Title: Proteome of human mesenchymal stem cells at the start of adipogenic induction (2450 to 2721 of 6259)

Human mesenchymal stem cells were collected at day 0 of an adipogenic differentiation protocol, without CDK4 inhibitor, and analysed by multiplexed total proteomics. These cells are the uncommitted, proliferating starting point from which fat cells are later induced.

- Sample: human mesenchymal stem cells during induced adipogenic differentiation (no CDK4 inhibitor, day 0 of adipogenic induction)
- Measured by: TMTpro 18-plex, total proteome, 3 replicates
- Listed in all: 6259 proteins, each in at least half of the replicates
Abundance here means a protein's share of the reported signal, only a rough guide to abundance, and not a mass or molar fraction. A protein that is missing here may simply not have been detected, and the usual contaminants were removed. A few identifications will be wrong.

2450. GTF3C1, General transcription factor 3C polypeptide 1 [Q12789]; 100 ppm
2451. IKBKB, Inhibitor of nuclear factor kappa-B kinase subunit beta [O14920]; 100 ppm
2452. HMGN4, High mobility group nucleosome-binding domain-containing protein 4 [O00479]; 99 ppm
2453. INTS9, Integrator complex subunit 9 [Q9NV88]; 99 ppm
2454. TSFM, Elongation factor Ts, mitochondrial [P43897]; 99 ppm
2455. RAB18, Ras-related protein Rab-18 [Q9NP72]; 99 ppm
2456. DCUN1D3, DCN1-like protein 3 [Q8IWE4]; 99 ppm
2457. DDX59, Probable ATP-dependent RNA helicase DDX59 [Q5T1V6]; 99 ppm
2458. GLYR1, Cytokine-like nuclear factor N-PAC [Q49A26]; 99 ppm
2459. DDI2, Protein DDI1 homolog 2 [Q5TDH0]; 99 ppm
2460. FAM98C, Protein FAM98C [Q17RN3]; 99 ppm
2461. MRPL11, Large ribosomal subunit protein uL11m [Q9Y3B7]; 99 ppm
2462. SPTLC1, Serine palmitoyltransferase 1 [O15269]; 99 ppm
2463. AGPAT3, 1-acyl-sn-glycerol-3-phosphate acyltransferase gamma [Q9NRZ7]; 99 ppm
2464. URI1, Unconventional prefoldin RPB5 interactor 1 [O94763]; 99 ppm
2465. SIL1, Nucleotide exchange factor SIL1 [Q9H173]; 99 ppm
2466. OXSR1, Serine/threonine-protein kinase OSR1 [O95747]; 99 ppm
2467. TMSB10, Thymosin beta-10 [P63313]; 99 ppm
2468. TJAP1, Tight junction-associated protein 1 [Q5JTD0]; 99 ppm
2469. AKAP8, A-kinase anchor protein 8 [O43823]; 99 ppm
2470. COX6C, Cytochrome c oxidase subunit 6C [P09669]; 99 ppm
2471. CNP, 2',3'-cyclic-nucleotide 3'-phosphodiesterase [P09543]; 98 ppm
2472. RFC1, Replication factor C subunit 1 [P35251]; 98 ppm
2473. PAK1IP1, p21-activated protein kinase-interacting protein 1 [Q9NWT1]; 98 ppm
2474. CTHRC1, Collagen triple helix repeat-containing protein 1 [Q96CG8]; 98 ppm
2475. SEC11A, Signal peptidase complex catalytic subunit SEC11A [P67812]; 98 ppm
2476. FIP1L1, Pre-mRNA 3'-end-processing factor FIP1 [Q6UN15]; 98 ppm
2477. ECHDC1, Ethylmalonyl-CoA decarboxylase [Q9NTX5]; 98 ppm
2478. TAF15, TATA-binding protein-associated factor 2N [Q92804]; 98 ppm
2479. GAR1, H/ACA ribonucleoprotein complex subunit 1 [Q9NY12]; 98 ppm
2480. LUM, Lumican [P51884]; 98 ppm
2481. VIPAS39, Spermatogenesis-defective protein 39 homolog [Q9H9C1]; 98 ppm
2482. PHF2, Lysine-specific demethylase PHF2 [O75151]; 98 ppm
2483. GOT1, Aspartate aminotransferase, cytoplasmic [P17174]; 98 ppm
2484. SRSF6, Serine/arginine-rich splicing factor 6 [Q13247]; 98 ppm
2485. CASP1, Caspase-1 [P29466]; 98 ppm
2486. CGGBP1, CGG triplet repeat-binding protein 1 [Q9UFW8]; 98 ppm
2487. CORO7, Coronin-7 [P57737]; 98 ppm
2488. CLCC1, Chloride channel CLIC-like protein 1 [Q96S66]; 98 ppm
2489. RFC4, Replication factor C subunit 4 [P35249]; 98 ppm
2490. ARMC6, Armadillo repeat-containing protein 6 [Q6NXE6]; 97 ppm
2491. USP34, Ubiquitin carboxyl-terminal hydrolase 34 [Q70CQ2]; 97 ppm
2492. RBM26, RNA-binding protein 26 [Q5T8P6]; 97 ppm
2493. SUCLA2, Succinate--CoA ligase [ADP-forming] subunit beta, mitochondrial [Q9P2R7]; 97 ppm
2494. PRORP, Mitochondrial ribonuclease P catalytic subunit [O15091]; 97 ppm
2495. ATP1B3, Sodium/potassium-transporting ATPase subunit beta-3 [P54709]; 97 ppm
2496. HMGB3, High mobility group protein B3 [O15347]; 97 ppm
2497. CDC23, Cell division cycle protein 23 homolog [Q9UJX2]; 97 ppm
2498. MCM7, DNA replication licensing factor MCM7 [P33993]; 97 ppm
2499. ZC3H7B, Zinc finger CCCH domain-containing protein 7B [Q9UGR2]; 97 ppm
2500. MRTFB, Myocardin-related transcription factor B [Q9ULH7]; 97 ppm
2501. AGK, Acylglycerol kinase, mitochondrial [Q53H12]; 97 ppm
2502. DNPEP, Aspartyl aminopeptidase [Q9ULA0]; 97 ppm
2503. OSBPL9, Oxysterol-binding protein-related protein 9 [Q96SU4]; 97 ppm
2504. RBM34, RNA-binding protein 34 [P42696]; 97 ppm
2505. SRP14, Signal recognition particle 14 kDa protein [P37108]; 97 ppm
2506. PGLS, 6-phosphogluconolactonase [O95336]; 97 ppm
2507. ZNHIT6, Box C/D snoRNA protein 1 [Q9NWK9]; 97 ppm
2508. MAP2K4, Dual specificity mitogen-activated protein kinase kinase 4 [P45985]; 96 ppm
2509. PATL1, Protein PAT1 homolog 1 [Q86TB9]; 96 ppm
2510. VPS33A, Vacuolar protein sorting-associated protein 33A [Q96AX1]; 96 ppm
2511. RAF1, RAF proto-oncogene serine/threonine-protein kinase [P04049]; 96 ppm
2512. DYNLRB1, Dynein light chain roadblock-type 1 [Q9NP97]; 96 ppm
2513. UMPS, Uridine 5'-monophosphate synthase [P11172]; 96 ppm
2514. SHC1, SHC-transforming protein 1 [P29353]; 96 ppm
2515. P3H4, Endoplasmic reticulum protein SC65 [Q92791]; 96 ppm
2516. DDX19A, ATP-dependent RNA helicase DDX19A [Q9NUU7]; 96 ppm
2517. OSBPL5, Oxysterol-binding protein-related protein 5 [Q9H0X9]; 96 ppm
2518. ALG5, Dolichyl-phosphate beta-glucosyltransferase [Q9Y673]; 96 ppm
2519. SPG11, Spatacsin [Q96JI7]; 96 ppm
2520. EARS2, Nondiscriminating glutamyl-tRNA synthetase EARS2, mitochondrial [Q5JPH6]; 96 ppm
2521. PPL, Periplakin [O60437]; 96 ppm
2522. MNS1, Meiosis-specific nuclear structural protein 1 [Q8NEH6]; 96 ppm
2523. FAM98A, Protein FAM98A [Q8NCA5]; 96 ppm
2524. ZC3H4, Zinc finger CCCH domain-containing protein 4 [Q9UPT8]; 96 ppm
2525. TM9SF4, Transmembrane 9 superfamily member 4 [Q92544]; 96 ppm
2526. ATP5PB, ATP synthase peripheral stalk subunit b, mitochondrial [P24539]; 96 ppm
2527. DERA, Deoxyribose-phosphate aldolase [Q9Y315]; 96 ppm
2528. NUDT4B, Diphosphoinositol polyphosphate phosphohydrolase NUDT4B [A0A024RBG1]; 96 ppm
2529. TBC1D8B, TBC1 domain family member 8B [Q0IIM8]; 96 ppm
2530. SUCO, SUN domain-containing ossification factor [Q9UBS9]; 96 ppm
2531. SCAMP1, Secretory carrier-associated membrane protein 1 [O15126]; 96 ppm
2532. Q6ZSR9, Uncharacterized protein FLJ45252; 96 ppm
2533. NPC2, NPC intracellular cholesterol transporter 2 [P61916]; 95 ppm
2534. MBD3, Methyl-CpG-binding domain protein 3 [O95983]; 95 ppm
2535. SAR1B, Small COPII coat GTPase SAR1B [Q9Y6B6]; 95 ppm
2536. THADA, tRNA (32-2'-O)-methyltransferase regulator THADA [Q6YHU6]; 95 ppm
2537. MALT1, Mucosa-associated lymphoid tissue lymphoma translocation protein 1 [Q9UDY8]; 95 ppm
2538. ARF6, ADP-ribosylation factor 6 [P62330]; 95 ppm
2539. KCTD10, BTB/POZ domain-containing adapter for CUL3-mediated RhoA degradation protein 3 [Q9H3F6]; 95 ppm
2540. PINX1, PIN2/TERF1-interacting telomerase inhibitor 1 [Q96BK5]; 95 ppm
2541. TRIM56, E3 ubiquitin-protein ligase TRIM56 [Q9BRZ2]; 95 ppm
2542. WDR70, WD repeat-containing protein 70 [Q9NW82]; 95 ppm
2543. VPS41, Vacuolar protein sorting-associated protein 41 homolog [P49754]; 95 ppm
2544. MAN2B1, Lysosomal alpha-mannosidase [O00754]; 95 ppm
2545. POLR1G, DNA-directed RNA polymerase I subunit RPA34 [O15446]; 95 ppm
2546. ZNF609, Zinc finger protein 609 [O15014]; 95 ppm
2547. COPS6, COP9 signalosome complex subunit 6 [Q7L5N1]; 95 ppm
2548. FCHO2, F-BAR domain only protein 2 [Q0JRZ9]; 95 ppm
2549. PURB, Transcriptional regulator protein Pur-beta [Q96QR8]; 95 ppm
2550. SMYD5, Protein-lysine N-trimethyltransferase SMYD5 [Q6GMV2]; 95 ppm
2551. RSPRY1, RING finger and SPRY domain-containing protein 1 [Q96DX4]; 95 ppm
2552. PANK4, 4'-phosphopantetheine phosphatase [Q9NVE7]; 95 ppm
2553. SUPV3L1, ATP-dependent RNA helicase SUPV3L1, mitochondrial [Q8IYB8]; 94 ppm
2554. NUCKS1, Nuclear ubiquitous casein and cyclin-dependent kinase substrate 1 [Q9H1E3]; 94 ppm
2555. BAG5, BAG family molecular chaperone regulator 5 [Q9UL15]; 94 ppm
2556. NFS1, Cysteine desulfurase [Q9Y697]; 94 ppm
2557. CHD1, Chromodomain-helicase-DNA-binding protein 1 [O14646]; 94 ppm
2558. ARPC5L, Actin-related protein 2/3 complex subunit 5-like protein [Q9BPX5]; 94 ppm
2559. COL18A1, Collagen alpha-1(XVIII) chain [P39060]; 94 ppm
2560. RPL22L1, Ribosomal protein eL22-like [Q6P5R6]; 94 ppm
2561. DMXL1, DmX-like protein 1 [Q9Y485]; 94 ppm
2562. FARSA, Phenylalanine--tRNA ligase alpha subunit [Q9Y285]; 94 ppm
2563. VPS26B, Vacuolar protein sorting-associated protein 26B [Q4G0F5]; 94 ppm
2564. NMD3, 60S ribosomal export protein NMD3 [Q96D46]; 94 ppm
2565. CD55, Complement decay-accelerating factor [P08174]; 94 ppm
2566. ARL3, ADP-ribosylation factor-like protein 3 [P36405]; 94 ppm
2567. PIK3C3, Phosphatidylinositol 3-kinase catalytic subunit type 3 [Q8NEB9]; 94 ppm
2568. MIX23, Protein MIX23 [Q4VC31]; 94 ppm
2569. BCL2L1, Bcl-2-like protein 1 [Q07817]; 94 ppm
2570. SYNRG, Synergin gamma [Q9UMZ2]; 94 ppm
2571. NIT2, Omega-amidase NIT2 [Q9NQR4]; 94 ppm
2572. SAMD4B, Protein Smaug homolog 2 [Q5PRF9]; 94 ppm
2573. FHL3, Four and a half LIM domains protein 3 [Q13643]; 94 ppm
2574. NELFB, Negative elongation factor B [Q8WX92]; 94 ppm
2575. MRPS27, Small ribosomal subunit protein mS27 [Q92552]; 94 ppm
2576. ARMCX1, Armadillo repeat-containing X-linked protein 1 [Q9P291]; 94 ppm
2577. ECH1, Delta(3,5)-Delta(2,4)-dienoyl-CoA isomerase, mitochondrial [Q13011]; 94 ppm
2578. UQCRB, Cytochrome b-c1 complex subunit 7 [P14927]; 94 ppm
2579. MRPS11, Small ribosomal subunit protein uS11m [P82912]; 93 ppm
2580. GPCPD1, Glycerophosphocholine phosphodiesterase GPCPD1 [Q9NPB8]; 93 ppm
2581. TAP1, Antigen peptide transporter 1 [Q03518]; 93 ppm
2582. MPHOSPH10, U3 small nucleolar ribonucleoprotein protein MPP10 [O00566]; 93 ppm
2583. STEAP1, STEAP1 protein [Q9UHE8]; 93 ppm
2584. UBE2J1, Ubiquitin-conjugating enzyme E2 J1 [Q9Y385]; 93 ppm
2585. DAPK3, Death-associated protein kinase 3 [O43293]; 93 ppm
2586. CALCOCO2, Calcium-binding and coiled-coil domain-containing protein 2 [Q13137]; 93 ppm
2587. MSH3, DNA mismatch repair protein Msh3 [P20585]; 93 ppm
2588. CARNMT1, Carnosine N-methyltransferase [Q8N4J0]; 93 ppm
2589. MLEC, Malectin [Q14165]; 93 ppm
2590. TANC1, Protein TANC1 [Q9C0D5]; 93 ppm
2591. CBFB, Core-binding factor subunit beta [Q13951]; 93 ppm
2592. ACOT7, Cytosolic acyl coenzyme A thioester hydrolase [O00154]; 93 ppm
2593. CWC15, Spliceosome-associated protein CWC15 homolog [Q9P013]; 93 ppm
2594. PDE4D, 3',5'-cyclic-AMP phosphodiesterase 4D [Q08499]; 93 ppm
2595. CENPE, Centromere-associated protein E [Q02224]; 93 ppm
2596. CMTR1, Cap-specific mRNA (nucleoside-2'-O-)-methyltransferase 1 [Q8N1G2]; 93 ppm
2597. HELZ, Probable helicase with zinc finger domain [P42694]; 93 ppm
2598. SLIRP, SRA stem-loop-interacting RNA-binding protein, mitochondrial [Q9GZT3]; 93 ppm
2599. MPI, Mannose-6-phosphate isomerase [P34949]; 93 ppm
2600. DDX20, Probable ATP-dependent RNA helicase DDX20 [Q9UHI6]; 93 ppm
2601. SPG7, Mitochondrial inner membrane m-AAA protease component paraplegin [Q9UQ90]; 92 ppm
2602. GMPPB, Mannose-1-phosphate guanylyltransferase catalytic subunit beta [Q9Y5P6]; 92 ppm
2603. PHIP, PH-interacting protein [Q8WWQ0]; 92 ppm
2604. SEC14L2, SEC14-like protein 2 [O76054]; 92 ppm
2605. MRPL41, Large ribosomal subunit protein mL41 [Q8IXM3]; 92 ppm
2606. MAN2A1, Alpha-mannosidase 2 [Q16706]; 92 ppm
2607. TBC1D15, TBC1 domain family member 15 [Q8TC07]; 92 ppm
2608. TUBG1, Tubulin gamma-1 chain [P23258]; 92 ppm
2609. GNL1, Guanine nucleotide-binding protein-like 1 [P36915]; 92 ppm
2610. SP110, Sp110 nuclear body protein [Q9HB58]; 92 ppm
2611. GFUS, GDP-L-fucose synthase [Q13630]; 92 ppm
2612. H2BC12, Histone H2B type 1-K [O60814]; 92 ppm
2613. ELMO2, Engulfment and cell motility protein 2 [Q96JJ3]; 92 ppm
2614. TRAF3, TNF receptor-associated factor 3 [Q13114]; 92 ppm
2615. IGF2BP1, Insulin-like growth factor 2 mRNA-binding protein 1 [Q9NZI8]; 92 ppm
2616. OPHN1, Oligophrenin-1 [O60890]; 92 ppm
2617. LRRC42, Leucine-rich repeat-containing protein 42 [Q9Y546]; 92 ppm
2618. PHLDA1, Pleckstrin homology-like domain family A member 1 [Q8WV24]; 92 ppm
2619. SYTL4, Synaptotagmin-like protein 4 [Q96C24]; 92 ppm
2620. TTLL12, Tubulin--tyrosine ligase-like protein 12 [Q14166]; 92 ppm
2621. RPGRIP1L, Protein fantom [Q68CZ1]; 91 ppm
2622. SRSF4, Serine/arginine-rich splicing factor 4 [Q08170]; 91 ppm
2623. CSTF1, Cleavage stimulation factor subunit 1 [Q05048]; 91 ppm
2624. SLC43A3, Equilibrative nucleobase transporter 1 [Q8NBI5]; 91 ppm
2625. AFG2B, ATPase family gene 2 protein homolog B [Q9BVQ7]; 91 ppm
2626. KDM5C, Lysine-specific demethylase 5C [P41229]; 91 ppm
2627. LAMTOR2, Ragulator complex protein LAMTOR2 [Q9Y2Q5]; 91 ppm
2628. GET3, ATPase GET3 [O43681]; 91 ppm
2629. PPHLN1, Periphilin-1 [Q8NEY8]; 91 ppm
2630. CNPY2, Protein canopy homolog 2 [Q9Y2B0]; 91 ppm
2631. FAM117A, Protein FAM117A [Q9C073]; 91 ppm
2632. AKAP17A, A-kinase anchor protein 17A [Q02040]; 91 ppm
2633. CSRP2, Cysteine and glycine-rich protein 2 [Q16527]; 91 ppm
2634. USP47, Ubiquitin carboxyl-terminal hydrolase 47 [Q96K76]; 91 ppm
2635. MAX, Protein max [P61244]; 91 ppm
2636. RRAS, Ras-related protein R-Ras [P10301]; 91 ppm
2637. MORC2, ATPase MORC2 [Q9Y6X9]; 91 ppm
2638. SRPK1, SRSF protein kinase 1 [Q96SB4]; 91 ppm
2639. RASA3, Ras GTPase-activating protein 3 [Q14644]; 91 ppm
2640. CHD2, Chromodomain-helicase-DNA-binding protein 2 [O14647]; 91 ppm
2641. SLAIN2, SLAIN motif-containing protein 2 [Q9P270]; 91 ppm
2642. SCLT1, Sodium channel and clathrin linker 1 [Q96NL6]; 91 ppm
2643. IDH3G, Isocitrate dehydrogenase [NAD] subunit gamma, mitochondrial [P51553]; 90 ppm
2644. WRNIP1, ATPase WRNIP1 [Q96S55]; 90 ppm
2645. METTL26, Methyltransferase-like 26 [Q96S19]; 90 ppm
2646. PSD3, PH and SEC7 domain-containing protein 3 [Q9NYI0]; 90 ppm
2647. SCYL2, SCY1-like protein 2 [Q6P3W7]; 90 ppm
2648. UBQLN4, Ubiquilin-4 [Q9NRR5]; 90 ppm
2649. LSM2, U6 snRNA-associated Sm-like protein LSm2 [Q9Y333]; 90 ppm
2650. RIC1, Guanine nucleotide exchange factor subunit RIC1 [Q4ADV7]; 90 ppm
2651. SNAP29, Synaptosomal-associated protein 29 [O95721]; 90 ppm
2652. TUBB2A, Tubulin beta-2A chain [Q13885]; 90 ppm
2653. RIOK2, Serine/threonine-protein kinase RIO2 [Q9BVS4]; 90 ppm
2654. KRI1, Protein KRI1 homolog [Q8N9T8]; 90 ppm
2655. COPS4, COP9 signalosome complex subunit 4 [Q9BT78]; 90 ppm
2656. SRGAP2, SLIT-ROBO Rho GTPase-activating protein 2 [O75044]; 90 ppm
2657. ACTR1A, Alpha-centractin [P61163]; 90 ppm
2658. CTPS1, CTP synthase 1 [P17812]; 90 ppm
2659. PPAN, Suppressor of SWI4 1 homolog [Q9NQ55]; 90 ppm
2660. TBC1D5, TBC1 domain family member 5 [Q92609]; 90 ppm
2661. SQLE, Squalene monooxygenase [Q14534]; 90 ppm
2662. TCAF1, TRPM8 channel-associated factor 1 [Q9Y4C2]; 90 ppm
2663. ZNF326, DBIRD complex subunit ZNF326 [Q5BKZ1]; 89 ppm
2664. STRN, Striatin [O43815]; 89 ppm
2665. GPKOW, G-patch domain and KOW motifs-containing protein [Q92917]; 89 ppm
2666. TRA2B, Transformer-2 protein homolog beta [P62995]; 89 ppm
2667. C2orf49, Ashwin [Q9BVC5]; 89 ppm
2668. ATP6V1E1, V-type proton ATPase subunit E 1 [P36543]; 89 ppm
2669. TFE3, Transcription factor E3 [P19532]; 89 ppm
2670. BCCIP, BRCA2 and CDKN1A-interacting protein [Q9P287]; 89 ppm
2671. RPL29, Large ribosomal subunit protein eL29 [P47914]; 89 ppm
2672. TUBGCP6, Gamma-tubulin complex component 6 [Q96RT7]; 89 ppm
2673. SH3BP4, SH3 domain-binding protein 4 [Q9P0V3]; 89 ppm
2674. THOC7, THO complex subunit 7 [Q6I9Y2]; 89 ppm
2675. NRBF2, Nuclear receptor-binding factor 2 [Q96F24]; 89 ppm
2676. TRIM3, Tripartite motif-containing protein 3 [O75382]; 89 ppm
2677. NOL10, Nucleolar protein 10 [Q9BSC4]; 89 ppm
2678. UQCRQ, Cytochrome b-c1 complex subunit 8 [O14949]; 89 ppm
2679. ATP5ME, ATP synthase F(0) complex subunit e, mitochondrial [P56385]; 89 ppm
2680. VIRMA, Protein virilizer homolog [Q69YN4]; 89 ppm
2681. RPL36AL, Ribosomal protein eL42-like [Q969Q0]; 89 ppm
2682. ZC3H8, Zinc finger CCCH domain-containing protein 8 [Q8N5P1]; 89 ppm
2683. EOGT, EGF domain-specific O-linked N-acetylglucosamine transferase [Q5NDL2]; 89 ppm
2684. STOM, Stomatin [P27105]; 88 ppm
2685. PDCD4, Programmed cell death protein 4 [Q53EL6]; 88 ppm
2686. PPIG, Peptidyl-prolyl cis-trans isomerase G [Q13427]; 88 ppm
2687. STAG1, Cohesin subunit SA-1 [Q8WVM7]; 88 ppm
2688. SMC6, Structural maintenance of chromosomes protein 6 [Q96SB8]; 88 ppm
2689. KANSL1, KAT8 regulatory NSL complex subunit 1 [Q7Z3B3]; 88 ppm
2690. RIN1, Ras and Rab interactor 1 [Q13671]; 88 ppm
2691. WIPF2, WAS/WASL-interacting protein family member 2 [Q8TF74]; 88 ppm
2692. PSMG2, Proteasome assembly chaperone 2 [Q969U7]; 88 ppm
2693. SERPINE2, Glia-derived nexin [P07093]; 88 ppm
2694. TRMT10C, tRNA methyltransferase 10 homolog C [Q7L0Y3]; 88 ppm
2695. RBM19, Probable RNA-binding protein 19 [Q9Y4C8]; 88 ppm
2696. RBIS, Ribosomal biogenesis factor [Q8N0T1]; 88 ppm
2697. DHX57, Putative ATP-dependent RNA helicase DHX57 [Q6P158]; 88 ppm
2698. CHD3, Chromodomain-helicase-DNA-binding protein 3 [Q12873]; 88 ppm
2699. ARHGAP12, Rho GTPase-activating protein 12 [Q8IWW6]; 88 ppm
2700. RAD23A, UV excision repair protein RAD23 homolog A [P54725]; 88 ppm
2701. GTF2E1, General transcription factor IIE subunit 1 [P29083]; 88 ppm
2702. EMC2, ER membrane protein complex subunit 2 [Q15006]; 88 ppm
2703. SYNC, Syncoilin [Q9H7C4]; 88 ppm
2704. RREB1, Ras-responsive element-binding protein 1 [Q92766]; 88 ppm
2705. FMR1, Fragile X messenger ribonucleoprotein 1 [Q06787]; 88 ppm
2706. RBMS2, RNA-binding motif, single-stranded-interacting protein 2 [Q15434]; 88 ppm
2707. HAUS6, HAUS augmin-like complex subunit 6 [Q7Z4H7]; 88 ppm
2708. C7orf25, UPF0415 protein C7orf25 [Q9BPX7]; 88 ppm
2709. PPAT, Amidophosphoribosyltransferase [Q06203]; 88 ppm
2710. NAP1L1, Nucleosome assembly protein 1-like 1 [P55209]; 87 ppm
2711. PRKAR2A, cAMP-dependent protein kinase type II-alpha regulatory subunit [P13861]; 87 ppm
2712. AATF, Protein AATF [Q9NY61]; 87 ppm
2713. TRAPPC8, Trafficking protein particle complex subunit 8 [Q9Y2L5]; 87 ppm
2714. THUMPD1, THUMP domain-containing protein 1 [Q9NXG2]; 87 ppm
2715. CYLD, Ubiquitin carboxyl-terminal hydrolase CYLD [Q9NQC7]; 87 ppm
2716. TST, Thiosulfate sulfurtransferase [Q16762]; 87 ppm
2717. TRAPPC3, Trafficking protein particle complex subunit 3 [O43617]; 87 ppm
2718. POLR2I, DNA-directed RNA polymerase II subunit RPB9 [P36954]; 87 ppm
2719. NOL9, Polynucleotide 5'-hydroxyl-kinase NOL9 [Q5SY16]; 87 ppm
2720. ATG3, Ubiquitin-like-conjugating enzyme ATG3 [Q9NT62]; 87 ppm
2721. SSR4, Translocon-associated protein subunit delta [P51571]; 87 ppm